Title: Effect of 2-bromopalmitate on the proteome of LPS plus IFN-γ-stimulated human THP-1 macrophages

2-Bromopalmitate is a palmitate analogue widely used as a broad inhibitor of the ZDHHC enzymes that attach long-chain fatty acids to cysteines (S-acylation). PMA-differentiated THP-1 macrophages were stimulated with LPS and interferon-γ for 3 h, then treated for 75 min in serum-free medium with 50 µM 2-bromopalmitate or 0.1% DMSO. Whole-cell proteomes were measured by data-independent LC-MS/MS.

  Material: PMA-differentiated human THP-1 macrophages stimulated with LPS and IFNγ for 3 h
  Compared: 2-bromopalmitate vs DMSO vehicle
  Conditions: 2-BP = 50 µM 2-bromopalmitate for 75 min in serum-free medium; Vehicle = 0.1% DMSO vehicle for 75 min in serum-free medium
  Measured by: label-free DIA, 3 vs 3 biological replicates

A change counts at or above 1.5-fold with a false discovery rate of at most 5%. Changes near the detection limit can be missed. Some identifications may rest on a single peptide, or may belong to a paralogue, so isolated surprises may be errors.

Of 5430 proteins tested, 47 were higher and 64 lower in “2-BP” than in “Vehicle”.

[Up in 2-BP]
gene	accession	description	factor	consistent_replicates
KDM3A	Q9Y4C1	Lysine-specific demethylase 3A	14-fold	3/3
P4HA2	O15460	Prolyl 4-hydroxylase subunit alpha-2	8.6-fold	3/3
CIZ1	Q9ULV3	Cip1-interacting zinc finger protein	3.6-fold	3/3
ANTXR1	Q9H6X2	Anthrax toxin receptor 1	3.4-fold	3/3
SMARCAL1	Q9NZC9	SWI/SNF-related matrix-associated actin-dependent regulator of chromatin subfamily A-like protein 1	3.2-fold	3/3
VCAN	P13611	Versican core protein	3.1-fold	3/3
ATP5MG	O75964	ATP synthase F(0) complex subunit g, mitochondrial	3.1-fold	3/3
TTC39C	Q8N584	Tetratricopeptide repeat protein 39C	3-fold	2/2
CCL3L1	P16619	C-C motif chemokine 3-like 1	2.5-fold	3/3
ATP5MK	Q96IX5	ATP synthase F(0) complex subunit k, mitochondrial	2.5-fold	3/3
TMEM258	P61165	Dolichyl-diphosphooligosaccharide--protein glycosyltransferase subunit TMEM258	2.4-fold	3/3
DPM3	Q9P2X0	Dolichol-phosphate mannosyltransferase subunit 3	2.3-fold	3/3
SEC22B	O75396	Vesicle-trafficking protein SEC22b	2.2-fold	3/3
TRIM14	Q14142	Tripartite motif-containing protein 14	2.2-fold	3/3
SLC35A4	L0R6Q1	SLC35A4 upstream open reading frame protein	2.1-fold	3/3
DGCR8	Q8WYQ5	Microprocessor complex subunit DGCR8	2.1-fold	3/3
WRN	Q14191	Bifunctional 3'-5' exonuclease/ATP-dependent helicase WRN	2.1-fold	3/3
PTRH2	Q9Y3E5	Peptidyl-tRNA hydrolase 2, mitochondrial	2.1-fold	3/3
PCYT1A	P49585	Choline-phosphate cytidylyltransferase A	1.9-fold	3/3
SEC61G	P60059	Protein transport protein Sec61 subunit gamma	1.9-fold	3/3
SEC61B	P60468	Protein transport protein Sec61 subunit beta	1.9-fold	3/3
MTARC1	Q5VT66	Mitochondrial amidoxime-reducing component 1	1.9-fold	3/3
KDSR	Q06136	3-ketodihydrosphingosine reductase	1.8-fold	3/3
UQCRH	P07919	Cytochrome b-c1 complex subunit 6, mitochondrial	1.8-fold	3/3
ANXA4	P09525	Annexin A4	1.8-fold	3/3
MPV17	P39210	Mitochondrial inner membrane protein Mpv17	1.8-fold	3/3
FAR1	Q8WVX9	Fatty acyl-CoA reductase 1	1.7-fold	3/3
LONP2	Q86WA8	Lon protease homolog 2, peroxisomal	1.7-fold	3/3
PREB	Q9HCU5	Guanine nucleotide-exchange factor SEC12	1.7-fold	3/3
MRPS30	Q9NP92	Large ribosomal subunit protein mL65	1.7-fold	3/3
APOE	P02649	Apolipoprotein E	1.7-fold	3/3
RMND1	Q9NWS8	Required for meiotic nuclear division protein 1 homolog	1.7-fold	3/3
DPM1	O60762	Dolichol-phosphate mannosyltransferase subunit 1	1.7-fold	3/3
AGPAT5	Q9NUQ2	1-acyl-sn-glycerol-3-phosphate acyltransferase epsilon	1.6-fold	3/3
TMEM209	Q96SK2	Transmembrane protein 209	1.6-fold	3/3
RRP7A	Q9Y3A4	Ribosomal RNA-processing protein 7 homolog A	1.6-fold	3/3
VAMP3	Q15836	Vesicle-associated membrane protein 3	1.6-fold	3/3
RSL1D1	O76021	Ribosomal L1 domain-containing protein 1	1.6-fold	3/3
MRPL48	Q96GC5	Large ribosomal subunit protein mL48	1.6-fold	3/3
ATP5MF	P56134	ATP synthase F(0) complex subunit f, mitochondrial	1.6-fold	3/3
SLC25A6	P12236	ADP/ATP translocase 3	1.6-fold	3/3
CCPG1	Q9ULG6	Cell cycle progression protein 1	1.5-fold	3/3
TIMM23	O14925	Mitochondrial import inner membrane translocase subunit Tim23	1.5-fold	3/3
TMX3	Q96JJ7	Protein disulfide-isomerase TMX3	1.5-fold	3/3
ERLIN2	O94905	Erlin-2	1.5-fold	3/3
COL23A1	Q86Y22	Collagen alpha-1(XXIII) chain	1.5-fold	3/3
HMOX1	P09601	Heme oxygenase 1	1.5-fold	3/3

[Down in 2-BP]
gene_name	accession	protein_name	factor	consistent_replicates
IDO1	P14902	Indoleamine 2,3-dioxygenase 1	7.5-fold	3/3
TMBIM6	P55061	Bax inhibitor 1	6.2-fold	3/3
APOL6	Q9BWW8	Apolipoprotein L6	5.1-fold	2/2
PTMA	P06454	Prothymosin alpha	4.9-fold	3/3
EPSTI1	Q96J88	Epithelial-stromal interaction protein 1	4.2-fold	3/3
GBP1	P32455	Guanylate-binding protein 1	3.4-fold	3/3
TXNIP	Q9H3M7	Thioredoxin-interacting protein	3.3-fold	3/3
RSAD2	Q8WXG1	S-adenosylmethionine-dependent nucleotide dehydratase RSAD2	3.2-fold	3/3
ISG15	P05161	Ubiquitin-like protein ISG15	3-fold	3/3
TNFSF10	P50591	Tumor necrosis factor ligand superfamily member 10	2.9-fold	3/3
IFIT3	O14879	Interferon-induced protein with tetratricopeptide repeats 3	2.8-fold	3/3
IFIH1	Q9BYX4	Interferon-induced helicase C domain-containing protein 1	2.7-fold	3/3
TRAF1	Q13077	TNF receptor-associated factor 1	2.6-fold	3/3
RIGI	O95786	Antiviral innate immune response receptor RIG-I	2.6-fold	3/3
IFIT2	P09913	Interferon-induced protein with tetratricopeptide repeats 2	2.5-fold	3/3
GBP4	Q96PP9	Guanylate-binding protein 4	2.4-fold	3/3
WARS1	P23381	Tryptophan--tRNA ligase, cytoplasmic	2.4-fold	3/3
VCAM1	P19320	Vascular cell adhesion protein 1	2.4-fold	3/3
SLAMF7	Q9NQ25	SLAM family member 7	2.3-fold	3/3
AP4E1	Q9UPM8	AP-4 complex subunit epsilon-1	2.3-fold	3/3
GBP5	Q96PP8	Guanylate-binding protein 5	2.2-fold	3/3
OASL	Q15646	2'-5'-oligoadenylate synthase-like protein	2.2-fold	3/3
IFIT1	P09914	Antiviral innate immune response effector IFIT1	2.1-fold	3/3
IL1B	P01584	Interleukin-1 beta	2.1-fold	3/3
SECTM1	Q8WVN6	Secreted and transmembrane protein 1	2.1-fold	2/2
GBP2	P32456	Guanylate-binding protein 2	2.1-fold	3/3
CDKN1A	P38936	Cyclin-dependent kinase inhibitor 1	2-fold	3/3
DIABLO	Q9NR28	Diablo IAP-binding mitochondrial protein	1.9-fold	3/3
TIMM13	Q9Y5L4	Mitochondrial import inner membrane translocase subunit Tim13	1.9-fold	3/3
ZNRD2	O60232	Protein ZNRD2	1.9-fold	3/3
NRP2	O60462	Neuropilin-2	1.9-fold	3/3
CMPK2	Q5EBM0	UMP-CMP kinase 2, mitochondrial	1.9-fold	3/3
TAB2	Q9NYJ8	TGF-beta-activated kinase 1 and MAP3K7-binding protein 2	1.9-fold	3/3
PRDM1	O75626	PR domain zinc finger protein 1	1.9-fold	3/3
LAMP3	Q9UQV4	Lysosome-associated membrane glycoprotein 3	1.8-fold	3/3
PARP14	Q460N5	Protein mono-ADP-ribosyltransferase PARP14	1.8-fold	3/3
SGTB	Q96EQ0	Small glutamine-rich tetratricopeptide repeat-containing protein beta	1.8-fold	3/3
COA6	Q5JTJ3	Cytochrome c oxidase assembly factor 6 homolog	1.8-fold	3/3
DDX60	Q8IY21	Probable ATP-dependent RNA helicase DDX60	1.8-fold	3/3
MIX23	Q4VC31	Protein MIX23	1.8-fold	3/3
NRGN	Q92686	Neurogranin	1.8-fold	3/3
CRYZ	Q08257	Quinone oxidoreductase	1.7-fold	3/3
P2RX7	Q99572	P2X purinoceptor 7	1.7-fold	3/3
RPLP2	P05387	Large ribosomal subunit protein P2	1.7-fold	3/3
HELZ2	Q9BYK8	3'-5' exoribonuclease HELZ2	1.7-fold	3/3
SOD2	P04179	Superoxide dismutase [Mn], mitochondrial	1.7-fold	3/3
STAT1	P42224	Signal transducer and activator of transcription 1-alpha/beta	1.7-fold	3/3
LEO1	Q8WVC0	RNA polymerase-associated protein LEO1	1.7-fold	3/3
OAS1	P00973	2'-5'-oligoadenylate synthase 1	1.7-fold	3/3
ME1	P48163	NADP-dependent malic enzyme	1.7-fold	3/3
TMA7B/TMA7	A0A024R1R8	Translation machinery-associated protein 7B	1.6-fold	3/3
IFI35	P80217	Interferon-induced 35 kDa protein	1.6-fold	3/3
APOL2	Q9BQE5	Apolipoprotein L2	1.6-fold	3/3
SZRD1	Q7Z422	SUZ RNA-binding domain-containing	1.6-fold	3/3
NUB1	Q9Y5A7	NEDD8 ultimate buster 1	1.6-fold	3/3
AKT1S1	Q96B36	Proline-rich AKT1 substrate 1	1.6-fold	3/3
LACC1	Q8IV20	Purine nucleoside phosphorylase LACC1	1.6-fold	3/3
PAK2	Q13177	Serine/threonine-protein kinase PAK 2	1.6-fold	3/3
XIRP1	Q702N8	Xin actin-binding repeat-containing protein 1	1.6-fold	3/3
KCTD12	Q96CX2	BTB/POZ domain-containing protein KCTD12	1.6-fold	3/3
TRIM25	Q14258	E3 ubiquitin/ISG15 ligase TRIM25	1.6-fold	3/3
SAMD9	Q5K651	Sterile alpha motif domain-containing protein 9	1.6-fold	3/3
STAT2	P52630	Signal transducer and activator of transcription 2	1.5-fold	3/3
BCAT1	P54687	Branched-chain-amino-acid aminotransferase, cytosolic	1.5-fold	3/3

Many interferon-stimulated proteins, including IDO1, GBP1, GBP2, GBP4, GBP5, ISG15, RSAD2 and the IFIT proteins, are lower after 2-bromopalmitate, suggesting the ongoing induction of the inflammatory programme is blunted during the short exposure. Several small ER and mitochondrial membrane proteins, such as SEC61B, SEC61G and ATP synthase F0 subunits, are higher. 2-Bromopalmitate is not specific to ZDHHC enzymes and also inhibits other lipid-handling enzymes, so not every change need stem from reduced S-acylation.